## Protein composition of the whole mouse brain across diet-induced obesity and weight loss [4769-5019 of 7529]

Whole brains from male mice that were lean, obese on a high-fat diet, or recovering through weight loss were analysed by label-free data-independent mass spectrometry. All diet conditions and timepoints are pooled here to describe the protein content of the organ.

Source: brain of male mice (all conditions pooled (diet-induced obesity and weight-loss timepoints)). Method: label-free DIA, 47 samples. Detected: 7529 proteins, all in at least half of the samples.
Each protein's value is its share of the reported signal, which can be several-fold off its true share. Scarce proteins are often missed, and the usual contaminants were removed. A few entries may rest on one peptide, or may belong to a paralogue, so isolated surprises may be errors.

| Gene name | Protein name | Share (ppm) | Detected in |
| --- | --- | --- | --- |
| Noct | Nocturnin | 9.5 | 47/47 |
| Lmcd1 | LIM and cysteine-rich domains protein 1 | 9.5 | 47/47 |
| Mrpl42 | Large ribosomal subunit protein mL42 | 9.5 | 47/47 |
| Znfx1 | NFX1-type zinc finger-containing protein 1 | 9.5 | 47/47 |
| Col1a1 | Collagen alpha-1(I) chain | 9.5 | 47/47 |
| Ankib1 | Ankyrin repeat and IBR domain-containing protein 1 | 9.5 | 47/47 |
| Ehbp1l1 | EH domain-binding protein 1-like protein 1 | 9.4 | 47/47 |
| Gspt2 | Eukaryotic peptide chain release factor GTP-binding subunit ERF3B | 9.4 | 47/47 |
| Cdc37l1 | Hsp90 co-chaperone Cdc37-like 1 | 9.4 | 47/47 |
| Yrdc | Threonylcarbamoyl-AMP synthase | 9.4 | 47/47 |
| Arid1a | AT-rich interactive domain-containing protein 1A | 9.4 | 47/47 |
| Stk25 | Serine/threonine-protein kinase 25 | 9.4 | 47/47 |
| Unc79 | Protein unc-79 homolog | 9.4 | 47/47 |
| Dpy30 | Protein dpy-30 homolog | 9.4 | 47/47 |
| Ddrgk1 | DDRGK domain-containing protein 1 | 9.4 | 47/47 |
| Ppp1r8 | Nuclear inhibitor of protein phosphatase 1 | 9.4 | 47/47 |
| Yme1l1 | ATP-dependent zinc metalloprotease YME1L1 | 9.4 | 47/47 |
| Kcnc1 | Voltage-gated potassium channel KCNC1 | 9.4 | 47/47 |
| Ric8b | Chaperone Ric-8B | 9.4 | 47/47 |
| Lum | Lumican | 9.4 | 47/47 |
| Cav1 | Caveolin-1 | 9.4 | 47/47 |
| Mb21d2 | Nucleotidyltransferase MB21D2 | 9.4 | 47/47 |
| Gosr1 | Golgi SNAP receptor complex member 1 | 9.4 | 47/47 |
| Impdh1 | Inosine-5'-monophosphate dehydrogenase 1 | 9.3 | 47/47 |
| Ngb | Neuroglobin | 9.3 | 47/47 |
| Pik3ca | Phosphatidylinositol 4,5-bisphosphate 3-kinase catalytic subunit alpha isoform | 9.3 | 47/47 |
| Rcan2 | Calcipressin-2 | 9.3 | 47/47 |
| Hspa1l | Heat shock 70 kDa protein 1-like | 9.3 | 42/47 |
| Wdr12 | Ribosome biogenesis protein WDR12 | 9.3 | 47/47 |
| Slc25a32 | Solute carrier family 25 member 32 | 9.3 | 47/47 |
| Cracd | Capping protein-inhibiting regulator of actin dynamics | 9.3 | 47/47 |
| Ggact | Gamma-glutamylaminecyclotransferase | 9.3 | 47/47 |
| Map3k10 | Mitogen-activated protein kinase kinase kinase 10 | 9.3 | 47/47 |
| Capg | Macrophage-capping protein | 9.3 | 47/47 |
| Bet1l | BET1-like protein | 9.3 | 47/47 |
| Micos10 | MICOS complex subunit Mic10 | 9.3 | 47/47 |
| Parl | Presenilin-associated rhomboid-like protein, mitochondrial | 9.3 | 47/47 |
| Diablo | Diablo IAP-binding mitochondrial protein | 9.3 | 47/47 |
| Nptx2 | Neuronal pentraxin-2 | 9.3 | 47/47 |
| Hacd2 | Very-long-chain (3R)-3-hydroxyacyl-CoA dehydratase 2 | 9.3 | 47/47 |
| Parp14 | Protein mono-ADP-ribosyltransferase PARP14 | 9.2 | 47/47 |
| Mcf2l | Guanine nucleotide exchange factor DBS | 9.2 | 47/47 |
| Lyrm7 | Complex III assembly factor LYRM7 | 9.2 | 47/47 |
| Xdh | Xanthine dehydrogenase/oxidase | 9.2 | 47/47 |
| Egfr | Epidermal growth factor receptor | 9.2 | 47/47 |
| Wdr45b | WD repeat domain phosphoinositide-interacting protein 3 | 9.2 | 47/47 |
| Dpy19l1 | Protein C-mannosyl-transferase DPY19L1 | 9.2 | 47/47 |
| Sfr1 | Swi5-dependent recombination DNA repair protein 1 homolog | 9.2 | 47/47 |
| Golm2 | Protein GOLM2 | 9.2 | 47/47 |
| Fez1 | Fasciculation and elongation protein zeta-1 | 9.2 | 47/47 |
| Mon1a | Vacuolar fusion protein MON1 homolog A | 9.2 | 47/47 |
| Sult1d1 | Sulfotransferase 1 family member D1 | 9.2 | 29/47 |
| Sorcs3 | VPS10 domain-containing receptor SorCS3 | 9.2 | 47/47 |
| Q3UE31 | Uncharacterized protein KIAA0930 homolog | 9.2 | 47/47 |
| Bad | Bcl2-associated agonist of cell death | 9.2 | 47/47 |
| Serac1 | Protein SERAC1 | 9.2 | 47/47 |
| Abhd17c | Alpha/beta hydrolase domain-containing protein 17C | 9.2 | 47/47 |
| Nsdhl | Sterol-4-alpha-carboxylate 3-dehydrogenase, decarboxylating | 9.2 | 47/47 |
| Tub | Tubby protein | 9.2 | 47/47 |
| Stau1 | Double-stranded RNA-binding protein Staufen homolog 1 | 9.2 | 47/47 |
| Dnajc24 | DnaJ homolog subfamily C member 24 | 9.2 | 47/47 |
| Spata2 | Spermatogenesis-associated protein 2 | 9.2 | 47/47 |
| Nup160 | Nuclear pore complex protein Nup160 | 9.2 | 47/47 |
| Tlcd3b | Ceramide synthase | 9.2 | 44/47 |
| Sf3a2 | Splicing factor 3A subunit 2 | 9.2 | 47/47 |
| Kcna3 | Potassium voltage-gated channel subfamily A member 3 | 9.2 | 47/47 |
| Rab11a | Ras-related protein Rab-11A | 9.2 | 45/47 |
| Slc29a2 | Equilibrative nucleoside transporter 2 | 9.1 | 47/47 |
| Pdlim7 | PDZ and LIM domain protein 7 | 9.1 | 47/47 |
| Eif1ad | Probable RNA-binding protein EIF1AD | 9.1 | 47/47 |
| Tacc2 | Transforming acidic coiled-coil-containing protein 2 | 9.1 | 47/47 |
| Ogfrl1 | Opioid growth factor receptor-like protein 1 | 9.1 | 47/47 |
| Tpst1 | Protein-tyrosine sulfotransferase 1 | 9.1 | 47/47 |
| Dpf2 | Zinc finger protein ubi-d4 | 9.1 | 47/47 |
| Tmed8 | Protein TMED8 | 9.1 | 47/47 |
| Scaf8 | SR-related and CTD-associated factor 8 | 9.1 | 47/47 |
| Cert1 | Ceramide transfer protein | 9.1 | 47/47 |
| Agtpbp1 | Cytosolic carboxypeptidase 1 | 9.1 | 47/47 |
| Cherp | Calcium homeostasis endoplasmic reticulum protein | 9.1 | 47/47 |
| Dtnb | Dystrobrevin beta | 9.1 | 47/47 |
| Fbxo21 | F-box only protein 21 | 9 | 47/47 |
| Mertk | Tyrosine-protein kinase Mer | 9 | 47/47 |
| Sephs2 | Selenide, water dikinase 2 | 9 | 47/47 |
| Cdk17 | Cyclin-dependent kinase 17 | 9 | 47/47 |
| Crppa | D-ribitol-5-phosphate cytidylyltransferase | 9 | 47/47 |
| Nop10 | H/ACA ribonucleoprotein complex subunit 3 | 9 | 47/47 |
| Cfap418 | Cilia- and flagella-associated protein 418 | 9 | 47/47 |
| Fstl4 | Follistatin-related protein 4 | 9 | 44/47 |
| Slc25a31 | ADP/ATP translocase 4 | 9 | 47/47 |
| Cog7 | Conserved oligomeric Golgi complex subunit 7 | 9 | 47/47 |
| Edc3 | Enhancer of mRNA-decapping protein 3 | 9 | 47/47 |
| Mrps7 | Small ribosomal subunit protein uS7m | 9 | 47/47 |
| Pald1 | Paladin | 9 | 47/47 |
| Sdr16c6 | Short-chain dehydrogenase/reductase family 16C member 6 | 9 | 32/47 |
| Tapt1 | Transmembrane anterior posterior transformation protein 1 | 8.9 | 47/47 |
| Ubxn2b | UBX domain-containing protein 2B | 8.9 | 47/47 |
| Polr2h | DNA-directed RNA polymerases I, II, and III subunit RPABC3 | 8.9 | 47/47 |
| Srp19 | Signal recognition particle 19 kDa protein | 8.9 | 47/47 |
| Tab1 | TGF-beta-activated kinase 1 and MAP3K7-binding protein 1 | 8.9 | 47/47 |
| Mtus2 | Microtubule-associated tumor suppressor candidate 2 homolog | 8.9 | 47/47 |
| Abl1 | Tyrosine-protein kinase ABL1 | 8.9 | 47/47 |
| Snx11 | Sorting nexin-11 | 8.9 | 37/47 |
| Aif1l | Allograft inflammatory factor 1-like | 8.9 | 47/47 |
| Pja2 | E3 ubiquitin-protein ligase Praja-2 | 8.9 | 47/47 |
| Mctp1 | Multiple C2 and transmembrane domain-containing protein 1 | 8.9 | 47/47 |
| Paf1 | RNA polymerase II-associated factor 1 homolog | 8.9 | 47/47 |
| Megf10 | Multiple epidermal growth factor-like domains protein 10 | 8.8 | 47/47 |
| Dhx32 | Putative pre-mRNA-splicing factor ATP-dependent RNA helicase DHX32 | 8.8 | 41/47 |
| Prpf38a | Pre-mRNA-splicing factor 38A | 8.8 | 47/47 |
| Vps37b | Vacuolar protein sorting-associated protein 37B | 8.8 | 47/47 |
| Rbfox1 | RNA binding protein fox-1 homolog 1 | 8.8 | 47/47 |
| Polr1c | DNA-directed RNA polymerases I and III subunit RPAC1 | 8.8 | 47/47 |
| Irf2bpl | Probable E3 ubiquitin-protein ligase IRF2BPL | 8.8 | 47/47 |
| Rhof | Rho-related GTP-binding protein RhoF | 8.8 | 47/47 |
| Pfn3 | Profilin-3 | 8.8 | 47/47 |
| Clic6 | Chloride intracellular channel protein 6 | 8.8 | 47/47 |
| Samd4a | Protein Smaug homolog 1 | 8.8 | 43/47 |
| Isoc2b | Isochorismatase domain-containing protein 2B | 8.8 | 47/47 |
| Odr4 | Protein odr-4 homolog | 8.8 | 47/47 |
| Ctsf | Cathepsin F | 8.8 | 47/47 |
| Lrrtm3 | Leucine-rich repeat transmembrane neuronal protein 3 | 8.8 | 47/47 |
| Atg101 | Autophagy-related protein 101 | 8.8 | 47/47 |
| Mterf2 | Transcription termination factor 2, mitochondrial | 8.7 | 47/47 |
| Asphd1 | Aspartate beta-hydroxylase domain-containing protein 1 | 8.7 | 47/47 |
| Slc1a1 | Excitatory amino acid transporter 3 | 8.7 | 47/47 |
| Adhfe1 | Hydroxyacid-oxoacid transhydrogenase, mitochondrial | 8.7 | 47/47 |
| Adcy3 | Adenylate cyclase type 3 | 8.7 | 47/47 |
| Sipa1l2 | Signal-induced proliferation-associated 1-like protein 2 | 8.7 | 47/47 |
| Pdlim4 | PDZ and LIM domain protein 4 | 8.7 | 47/47 |
| Arln | Sarcoplasmic/endoplasmic reticulum calcium ATPase regulator ARLN | 8.7 | 47/47 |
| Gpc6 | Glypican-6 | 8.7 | 47/47 |
| Smarca4 | SWI/SNF-related matrix-associated actin-dependent regulator of chromatin subfamily A member 4 | 8.7 | 47/47 |
| Sec62 | Translocation protein SEC62 | 8.7 | 47/47 |
| S1pr5 | Sphingosine 1-phosphate receptor 5 | 8.7 | 47/47 |
| Azi2 | 5-azacytidine-induced protein 2 | 8.7 | 47/47 |
| Ipo13 | Importin-13 | 8.7 | 47/47 |
| Dhx36 | ATP-dependent DNA/RNA helicase DHX36 | 8.7 | 47/47 |
| Osbp2 | Oxysterol-binding protein 2 | 8.7 | 47/47 |
| Ankrd28 | Serine/threonine-protein phosphatase 6 regulatory ankyrin repeat subunit A | 8.7 | 47/47 |
| Sun2 | SUN domain-containing protein 2 | 8.7 | 47/47 |
| Kdm3b | Lysine-specific demethylase 3B | 8.7 | 47/47 |
| Slc49a4 | Solute carrier family 49 member 4 | 8.7 | 47/47 |
| Srpra | Signal recognition particle receptor subunit alpha | 8.7 | 47/47 |
| Abtb3 | Ankyrin repeat- and BTB/POZ domain-containing protein 3 | 8.7 | 47/47 |
| Sympk | Symplekin | 8.7 | 47/47 |
| Psme4 | Proteasome activator complex subunit 4 | 8.7 | 47/47 |
| Dym | Dymeclin | 8.7 | 47/47 |
| Armcx2 | Armadillo repeat-containing X-linked protein 2 | 8.6 | 47/47 |
| Itgam | Integrin alpha-M | 8.6 | 47/47 |
| Mcfd2 | Multiple coagulation factor deficiency protein 2 homolog | 8.6 | 47/47 |
| Glra1 | Glycine receptor subunit alpha-1 | 8.6 | 47/47 |
| Cfh | Complement factor H | 8.6 | 47/47 |
| Fetub | Fetuin-B | 8.6 | 47/47 |
| Usp25 | Ubiquitin carboxyl-terminal hydrolase 25 | 8.6 | 47/47 |
| Fn1 | Fibronectin | 8.6 | 47/47 |
| Smad3 | Mothers against decapentaplegic homolog 3 | 8.6 | 47/47 |
| Ankrd13d | Ankyrin repeat domain-containing protein 13D | 8.6 | 47/47 |
| Rtn4r | Reticulon-4 receptor | 8.6 | 47/47 |
| Tprkb | EKC/KEOPS complex subunit Tprkb | 8.6 | 47/47 |
| Ptpn2 | Tyrosine-protein phosphatase non-receptor type 2 | 8.6 | 47/47 |
| Rundc3b | RUN domain-containing protein 3B | 8.6 | 47/47 |
| Mtif3 | Translation initiation factor IF-3, mitochondrial | 8.6 | 42/47 |
| Ubr1 | E3 ubiquitin-protein ligase UBR1 | 8.6 | 47/47 |
| Podxl2 | Podocalyxin-like protein 2 | 8.6 | 47/47 |
| Garnl3 | GTPase-activating Rap/Ran-GAP domain-like protein 3 | 8.6 | 47/47 |
| Bud31 | Protein BUD31 homolog | 8.6 | 47/47 |
| Slc25a16 | Solute carrier family 25 member 16 | 8.6 | 45/47 |
| Aif1 | Allograft inflammatory factor 1 | 8.6 | 47/47 |
| Epha7 | Ephrin type-A receptor 7 | 8.6 | 47/47 |
| Gc | Vitamin D-binding protein | 8.6 | 47/47 |
| Pygl | Glycogen phosphorylase, liver form | 8.6 | 47/47 |
| Fgg | Fibrinogen gamma chain | 8.6 | 47/47 |
| Ctif | CBP80/20-dependent translation initiation factor | 8.6 | 47/47 |
| Nsg1 | Neuronal vesicle trafficking-associated protein 1 | 8.6 | 47/47 |
| Irf3 | Interferon regulatory factor 3 | 8.6 | 47/47 |
| Rfk | Riboflavin kinase | 8.6 | 47/47 |
| Foxk1 | Forkhead box protein K1 | 8.6 | 47/47 |
| Mboat7 | Membrane-bound acylglycerophosphatidylinositol O-acyltransferase MBOAT7 | 8.5 | 47/47 |
| Lemd3 | Inner nuclear membrane protein Man1 | 8.5 | 47/47 |
| Coil | Coilin | 8.5 | 47/47 |
| Ppil3 | Peptidyl-prolyl cis-trans isomerase-like 3 | 8.5 | 47/47 |
| Tbc1d13 | TBC1 domain family member 13 | 8.5 | 47/47 |
| Usp19 | Ubiquitin carboxyl-terminal hydrolase 19 | 8.5 | 47/47 |
| Abcb10 | ATP-binding cassette sub-family B member 10, mitochondrial | 8.5 | 47/47 |
| Seh1l | Nucleoporin SEH1 | 8.5 | 47/47 |
| Tubg1 | Tubulin gamma-1 chain | 8.5 | 47/47 |
| Cdc42ep2 | Cdc42 effector protein 2 | 8.5 | 47/47 |
| Col15a1 | Collagen alpha-1(XV) chain | 8.5 | 47/47 |
| Nfx1 | Transcriptional repressor NF-X1 | 8.5 | 47/47 |
| Mmaa | Methylmalonic aciduria type A homolog, mitochondrial | 8.5 | 47/47 |
| Magi3 | Membrane-associated guanylate kinase, WW and PDZ domain-containing protein 3 | 8.5 | 47/47 |
| Bfar | Bifunctional apoptosis regulator | 8.5 | 47/47 |
| Smpd4 | Sphingomyelin phosphodiesterase 4 | 8.5 | 47/47 |
| Rft1 | Man(5)GlcNAc(2)-PP-dolichol translocation protein RFT1 | 8.5 | 41/47 |
| Ip6k1 | Inositol hexakisphosphate kinase 1 | 8.5 | 47/47 |
| Becn1 | Beclin-1 | 8.5 | 47/47 |
| Smg9 | Nonsense-mediated mRNA decay factor SMG9 | 8.5 | 47/47 |
| Tmem70 | Transmembrane protein 70, mitochondrial | 8.5 | 45/47 |
| Pik3cb | Phosphatidylinositol 4,5-bisphosphate 3-kinase catalytic subunit beta isoform | 8.5 | 47/47 |
| Clcc1 | Chloride channel CLIC-like protein 1 | 8.5 | 47/47 |
| Dhrs13 | Dehydrogenase/reductase SDR family member 13 | 8.5 | 47/47 |
| Borcs6 | BLOC-1-related complex subunit 6 | 8.5 | 47/47 |
| Sh3bp1 | SH3 domain-binding protein 1 | 8.5 | 47/47 |
| Sap18 | Histone deacetylase complex subunit SAP18 | 8.5 | 47/47 |
| Nasp | Nuclear autoantigenic sperm protein | 8.5 | 47/47 |
| Ilrun | Protein ILRUN | 8.5 | 47/47 |
| Rrs1 | Ribosome biogenesis regulatory protein homolog | 8.4 | 47/47 |
| Tox4 | TOX high mobility group box family member 4 | 8.4 | 47/47 |
| Ctnnbip1 | Beta-catenin-interacting protein 1 | 8.4 | 47/47 |
| Lss | Lanosterol synthase | 8.4 | 47/47 |
| Lrrc20 | Leucine-rich repeat-containing protein 20 | 8.4 | 47/47 |
| Pla2g6 | 85/88 kDa calcium-independent phospholipase A2 | 8.4 | 47/47 |
| Slc7a1 | High affinity cationic amino acid transporter 1 | 8.4 | 47/47 |
| Mars2 | Methionine--tRNA ligase, mitochondrial | 8.4 | 47/47 |
| Rassf2 | Ras association domain-containing protein 2 | 8.4 | 47/47 |
| Ypel5 | Protein yippee-like 5 | 8.4 | 47/47 |
| Spidr | DNA repair-scaffolding protein | 8.4 | 46/47 |
| Slc25a35 | Solute carrier family 25 member 35 | 8.4 | 47/47 |
| Apoa4 | Apolipoprotein A-IV | 8.4 | 47/47 |
| Elp5 | Elongator complex protein 5 | 8.4 | 47/47 |
| Atrx | Transcriptional regulator ATRX | 8.4 | 47/47 |
| Slc39a7 | Zinc transporter SLC39A7 | 8.4 | 47/47 |
| Gcc2 | GRIP and coiled-coil domain-containing protein 2 | 8.4 | 47/47 |
| Golph3 | Golgi phosphoprotein 3 | 8.4 | 47/47 |
| Pip4p2 | Type 2 phosphatidylinositol 4,5-bisphosphate 4-phosphatase | 8.4 | 47/47 |
| Ndufaf7 | Protein arginine methyltransferase NDUFAF7, mitochondrial | 8.4 | 47/47 |
| Dcaf11 | DDB1- and CUL4-associated factor 11 | 8.4 | 47/47 |
| Mgrn1 | E3 ubiquitin-protein ligase MGRN1 | 8.4 | 47/47 |
| Qtrt1 | Queuine tRNA-ribosyltransferase catalytic subunit 1 | 8.4 | 47/47 |
| Stard7 | StAR-related lipid transfer protein 7, mitochondrial | 8.4 | 47/47 |
| Rnf31 | E3 ubiquitin-protein ligase RNF31 | 8.4 | 47/47 |
| Scg3 | Secretogranin-3 | 8.4 | 47/47 |
| Lzts3 | Leucine zipper putative tumor suppressor 3 | 8.3 | 47/47 |
| Sanbr | SANT and BTB domain regulator of class switch recombination | 8.3 | 47/47 |
| Rabep2 | Rab GTPase-binding effector protein 2 | 8.3 | 47/47 |
| Slc25a19 | Mitochondrial thiamine pyrophosphate carrier | 8.3 | 47/47 |
| Pcyt1a | Choline-phosphate cytidylyltransferase A | 8.3 | 47/47 |
| Ca10 | Carbonic anhydrase-related protein 10 | 8.3 | 47/47 |
| Unc45b | Protein unc-45 homolog B | 8.3 | 44/47 |
| B4gat1 | Beta-1,4-glucuronyltransferase 1 | 8.3 | 47/47 |
| Nxn | Nucleoredoxin | 8.3 | 47/47 |
| Psd2 | PH and SEC7 domain-containing protein 2 | 8.3 | 47/47 |
| Mxra7 | Matrix-remodeling-associated protein 7 | 8.3 | 47/47 |
| Eef1akmt2 | EEF1A lysine methyltransferase 2 | 8.3 | 47/47 |
| Fhl2 | Four and a half LIM domains protein 2 | 8.3 | 47/47 |
| Fbxo10 | F-box only protein 10 | 8.3 | 47/47 |
| Rcn3 | Reticulocalbin-3 | 8.3 | 47/47 |
| Camk2n1 | Calcium/calmodulin-dependent protein kinase II inhibitor 1 | 8.3 | 47/47 |
| Fmod | Fibromodulin | 8.3 | 47/47 |
| Pon3 | Serum paraoxonase/lactonase 3 | 8.3 | 46/47 |
| Kcnb1 | Potassium voltage-gated channel subfamily B member 1 | 8.3 | 47/47 |